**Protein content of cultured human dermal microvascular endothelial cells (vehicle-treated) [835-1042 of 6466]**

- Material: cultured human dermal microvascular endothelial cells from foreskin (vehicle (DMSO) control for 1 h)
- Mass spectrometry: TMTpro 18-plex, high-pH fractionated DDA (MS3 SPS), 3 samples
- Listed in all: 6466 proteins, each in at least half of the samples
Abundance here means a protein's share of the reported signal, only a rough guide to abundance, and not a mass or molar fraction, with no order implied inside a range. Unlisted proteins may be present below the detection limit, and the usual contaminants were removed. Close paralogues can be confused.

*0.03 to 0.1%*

| Gene name | Protein name |
| --- | --- |
| AP2A2 | AP-2 complex subunit alpha-2 |
| CUL3 | Cullin-3 |

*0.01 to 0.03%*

| Gene | Description |
| --- | --- |
| ABCF1 | ATP-binding cassette sub-family F member 1 |
| ACTR1A | Alpha-centractin |
| AFG3L2 | Mitochondrial inner membrane m-AAA protease component AFG3L2 |
| AIMP1 | Aminoacyl tRNA synthase complex-interacting multifunctional protein 1 |
| AK2 | Adenylate kinase 2, mitochondrial |
| AKR1B1 | Aldo-keto reductase family 1 member B1 |
| ANGPT2 | Angiopoietin-2 |
| ANXA3 | Annexin A3 |
| AP1G1 | AP-1 complex subunit gamma-1 |
| APEX1 | DNA repair nuclease/redox regulator APEX1 |
| APMAP | Adipocyte plasma membrane-associated protein |
| ARAP3 | Arf-GAP with Rho-GAP domain, ANK repeat and PH domain-containing protein 3 |
| ARHGDIA | Rho GDP-dissociation inhibitor 1 |
| ARHGEF1 | Rho guanine nucleotide exchange factor 1 |
| ARPC5 | Actin-related protein 2/3 complex subunit 5 |
| ATAD3A | ATPase family AAA domain-containing protein 3A |
| ATP6V0D1 | V-type proton ATPase subunit d 1 |
| ATP6V1B2 | V-type proton ATPase subunit B, brain isoform |
| BCLAF1 | Bcl-2-associated transcription factor 1 |
| BLVRA | Biliverdin reductase A |
| CAB39 | Calcium-binding protein 39 |
| CCDC22 | Coiled-coil domain-containing protein 22 |
| CD109 | CD109 antigen |
| CDC42BPA | Serine/threonine-protein kinase MRCK alpha |
| CDK17 | Cyclin-dependent kinase 17 |
| CFL2 | Cofilin-2 |
| CLIC1 | Chloride intracellular channel protein 1 |
| CLPX | ATP-dependent clpX-like chaperone, mitochondrial |
| CMPK1 | UMP-CMP kinase |
| CNN2 | Calponin-2 |
| CNN3 | Calponin-3 |
| CNP | 2',3'-cyclic-nucleotide 3'-phosphodiesterase |
| COPS4 | COP9 signalosome complex subunit 4 |
| COPS5 | COP9 signalosome complex subunit 5 |
| CORO1B | Coronin-1B |
| COX4I1 | Cytochrome c oxidase subunit 4 isoform 1, mitochondrial |
| CPNE3 | Copine-3 |
| CPPED1 | Serine/threonine-protein phosphatase CPPED1 |
| CSTF3 | Cleavage stimulation factor subunit 3 |
| CUL2 | Cullin-2 |
| DBNL | Drebrin-like protein |
| DDAH1 | N(G),N(G)-dimethylarginine dimethylaminohydrolase 1 |
| DDAH2 | Putative hydrolase DDAH2 |
| DDX19A | ATP-dependent RNA helicase DDX19A |
| DDX6 | Probable ATP-dependent RNA helicase DDX6 |
| DIAPH2 | Protein diaphanous homolog 2 |
| DLAT | Dihydrolipoyllysine-residue acetyltransferase component of pyruvate dehydrogenase complex, mitochondrial |
| DNAJC7 | DnaJ homolog subfamily C member 7 |
| DNMBP | Dynamin-binding protein |
| DOCK1 | Dedicator of cytokinesis protein 1 |
| DPYSL3 | Dihydropyrimidinase-related protein 3 |
| ECE1 | Endothelin-converting enzyme 1 |
| ECHS1 | Enoyl-CoA hydratase, mitochondrial |
| EDC4 | Enhancer of mRNA-decapping protein 4 |
| EIF2S2 | Eukaryotic translation initiation factor 2 subunit 2 |
| EIF4G3 | Eukaryotic translation initiation factor 4 gamma 3 |
| EMC1 | ER membrane protein complex subunit 1 |
| ENG | Endoglin |
| EXOC2 | Exocyst complex component 2 |
| EXOC5 | Exocyst complex component 5 |
| EXOC7 | Exocyst complex component 7 |
| FDXR | NADPH:adrenodoxin oxidoreductase, mitochondrial |
| FGD5 | FYVE, RhoGEF and PH domain-containing protein 5 |
| FLT4 | Vascular endothelial growth factor receptor 3 |
| FMNL3 | Formin-like protein 3 |
| FOCAD | Focadhesin |
| FTSJ3 | pre-rRNA 2'-O-ribose RNA methyltransferase FTSJ3 |
| FXR1 | RNA-binding protein FXR1 |
| GAK | Cyclin-G-associated kinase |
| GALNT2 | Polypeptide N-acetylgalactosaminyltransferase 2 |
| GBE1 | 1,4-alpha-glucan-branching enzyme |
| GBP1 | Guanylate-binding protein 1 |
| GIGYF2 | GRB10-interacting GYF protein 2 |
| GLG1 | Golgi apparatus protein 1 |
| GLS | Glutaminase kidney isoform, mitochondrial |
| GNA13 | Guanine nucleotide-binding protein subunit alpha-13 |
| GNB1 | Guanine nucleotide-binding protein G(I)/G(S)/G(T) subunit beta-1 |
| GNL3 | Guanine nucleotide-binding protein-like 3 |
| HBS1L | HBS1-like protein |
| HK2 | Hexokinase-2 |
| HNRNPF | Heterogeneous nuclear ribonucleoprotein F |
| HNRNPUL1 | Heterogeneous nuclear ribonucleoprotein U-like protein 1 |
| HOOK3 | Protein Hook homolog 3 |
| HPRT1 | Hypoxanthine-guanine phosphoribosyltransferase |
| HSD17B11 | Estradiol 17-beta-dehydrogenase 11 |
| ITGA5 | Integrin alpha-5 |
| ITSN1 | Intersectin-1 |
| KIF13B | Kinesin-like protein KIF13B |
| KPNA1 | Importin subunit alpha-5 |
| LAMP1 | Lysosome-associated membrane glycoprotein 1 |
| LMAN2 | Vesicular integral-membrane protein VIP36 |
| LRBA | Lipopolysaccharide-responsive and beige-like anchor protein |
| LRRC40 | Leucine-rich repeat-containing protein 40 |
| MAP2K2 | Dual specificity mitogen-activated protein kinase kinase 2 |
| MAP4K4 | Mitogen-activated protein kinase kinase kinase kinase 4 |
| MAPK1 | Mitogen-activated protein kinase 1 |
| MCTS1 | Malignant T-cell-amplified sequence 1 |
| MESD | LRP chaperone MESD |
| MPRIP | Myosin phosphatase Rho-interacting protein |
| MYL6B | Myosin light chain 6B |
| NAPG | Gamma-soluble NSF attachment protein |
| NAXE | NAD(P)H-hydrate epimerase |
| NCAPG | Condensin complex subunit 3 |
| NDUFA9 | NADH dehydrogenase [ubiquinone] 1 alpha subcomplex subunit 9, mitochondrial |
| NDUFV2 | NADH dehydrogenase [ubiquinone] flavoprotein 2, mitochondrial |
| NEMF | Ribosome quality control complex subunit NEMF |
| NID1 | Nidogen-1 |
| NMT1 | Glycylpeptide N-tetradecanoyltransferase 1 |
| NOC3L | Nucleolar complex protein 3 homolog |
| NRP1 | Neuropilin-1 |
| NUP155 | Nuclear pore complex protein Nup155 |
| OSBP | Oxysterol-binding protein 1 |
| OXCT1 | Succinyl-CoA:3-ketoacid coenzyme A transferase 1, mitochondrial |
| PABPC4 | Polyadenylate-binding protein 4 |
| PALM | Paralemmin-1 |
| PARP14 | Protein mono-ADP-ribosyltransferase PARP14 |
| PARVA | Alpha-parvin |
| PBXIP1 | Pre-B-cell leukemia transcription factor-interacting protein 1 |
| PDCD4 | Programmed cell death protein 4 |
| PDE2A | cGMP-dependent 3',5'-cyclic phosphodiesterase |
| PDIA5 | Protein disulfide-isomerase A5 |
| PGLS | 6-phosphogluconolactonase |
| PGM5 | Phosphoglucomutase-like protein 5 |
| PI4KA | Phosphatidylinositol 4-kinase alpha |
| PITPNB | Phosphatidylinositol transfer protein beta isoform |
| PLAA | Phospholipase A-2-activating protein |
| PLCG1 | 1-phosphatidylinositol 4,5-bisphosphate phosphodiesterase gamma-1 |
| PLOD3 | Multifunctional procollagen lysine hydroxylase and glycosyltransferase LH3 |
| PLXNA2 | Plexin-A2 |
| PML | Protein PML |
| POLR2B | DNA-directed RNA polymerase II subunit RPB2 |
| PPA2 | Inorganic pyrophosphatase 2, mitochondrial |
| PRDX2 | Peroxiredoxin-2 |
| PRKACA | cAMP-dependent protein kinase catalytic subunit alpha |
| PRKAR2A | cAMP-dependent protein kinase type II-alpha regulatory subunit |
| PRMT1 | Protein arginine N-methyltransferase 1 |
| PRPF19 | Pre-mRNA-processing factor 19 |
| PRPF4 | U4/U6 small nuclear ribonucleoprotein Prp4 |
| PSMA4 | Proteasome subunit alpha type-4 |
| PTCD3 | Small ribosomal subunit protein mS39 |
| PTPN12 | Tyrosine-protein phosphatase non-receptor type 12 |
| PUS7 | Pseudouridylate synthase 7 homolog |
| QKI | KH domain-containing RNA-binding protein QKI |
| RAB3D | Ras-related protein Rab-3D |
| RABEP1 | Rab GTPase-binding effector protein 1 |
| RABGAP1 | Rab GTPase-activating protein 1 |
| RAC1 | Ras-related C3 botulinum toxin substrate 1 |
| RAD23B | UV excision repair protein RAD23 homolog B |
| RASA1 | Ras GTPase-activating protein 1 |
| RASIP1 | Ras-interacting protein 1 |
| RBM14 | RNA-binding protein 14 |
| RCN2 | Reticulocalbin-2 |
| RHOA | Transforming protein RhoA |
| RNF20 | E3 ubiquitin-protein ligase BRE1A |
| RPA1 | Replication protein A 70 kDa DNA-binding subunit |
| RPL14 | Large ribosomal subunit protein eL14 |
| RPL29 | Large ribosomal subunit protein eL29 |
| RPS17 | Small ribosomal subunit protein eS17 |
| RPS18 | Small ribosomal subunit protein uS13 |
| RPS6KA3 | Ribosomal protein S6 kinase alpha-3 |
| RPS8 | Small ribosomal subunit protein eS8 |
| RRM1 | Ribonucleoside-diphosphate reductase large subunit |
| RRM2B | Ribonucleoside-diphosphate reductase subunit M2 B |
| RRP12 | RRP12-like protein |
| SACS | Sacsin |
| SAMHD1 | Deoxynucleoside triphosphate triphosphohydrolase SAMHD1 |
| SCRIB | Protein scribble homolog |
| SEC16A | Protein transport protein Sec16A |
| SEC22B | Vesicle-trafficking protein SEC22b |
| SMARCA4 | SWI/SNF-related matrix-associated actin-dependent regulator of chromatin subfamily A member 4 |
| SMS | Spermine synthase |
| SNAP23 | Synaptosomal-associated protein 23 |
| SNCA | Alpha-synuclein |
| SNX1 | Sorting nexin-1 |
| SQOR | Sulfide:quinone oxidoreductase, mitochondrial |
| SRP68 | Signal recognition particle subunit SRP68 |
| SRPRA | Signal recognition particle receptor subunit alpha |
| STAT3 | Signal transducer and activator of transcription 3 |
| STT3A | Dolichyl-diphosphooligosaccharide--protein glycosyltransferase subunit STT3A |
| TARDBP | TAR DNA-binding protein 43 |
| TES | Testin |
| THOC2 | THO complex subunit 2 |
| TMX3 | Protein disulfide-isomerase TMX3 |
| TOMM40 | Mitochondrial import receptor subunit TOM40 homolog |
| TRIP11 | Thyroid receptor-interacting protein 11 |
| TUBA1A | Tubulin alpha-1A chain |
| TUBB | Tubulin beta chain |
| UAP1 | UDP-N-acetylhexosamine pyrophosphorylase |
| UBE2N | Ubiquitin-conjugating enzyme E2 N |
| UBQLN1 | Ubiquilin-1 |
| USP14 | Ubiquitin carboxyl-terminal hydrolase 14 |
| USP15 | Ubiquitin carboxyl-terminal hydrolase 15 |
| USP25 | Ubiquitin carboxyl-terminal hydrolase 25 |
| UTP14A | U3 small nucleolar RNA-associated protein 14 homolog A |
| UTP6 | U3 small nucleolar RNA-associated protein 6 homolog |
| VAPB | Vesicle-associated membrane protein-associated protein B/C |
| VDAC3 | Non-selective voltage-gated ion channel VDAC3 |
| VPS13A | Intermembrane lipid transfer protein VPS13A |
| VPS35L | VPS35 endosomal protein-sorting factor-like |
| VPS4B | Vacuolar protein sorting-associated protein 4B |
| VRK1 | Serine/threonine-protein kinase VRK1 |
| WDR44 | WD repeat-containing protein 44 |
| XPO7 | Exportin-7 |
| YBX3 | Y-box-binding protein 3 |
| YLPM1 | YLP motif-containing protein 1 |
| YTHDC2 | 3'-5' RNA helicase YTHDC2 |